# NCOR2 Nuclear receptor corepressor 2 in Bos taurus

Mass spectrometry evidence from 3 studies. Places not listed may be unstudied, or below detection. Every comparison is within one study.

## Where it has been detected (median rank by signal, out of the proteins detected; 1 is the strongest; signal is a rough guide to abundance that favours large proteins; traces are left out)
- testis  #2400 of 4400 (1 study)
- myoblasts  #2700 of 4800 (1 study)
- arcuate nucleus  #2900 of 4300 (1 study)

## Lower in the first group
- conventional differentiation medium vs undifferentiated myoblasts in myoblast medium, in primary bovine myoblast lines derived from skeletal muscle and expanded in culture: 1.5-fold (n=2)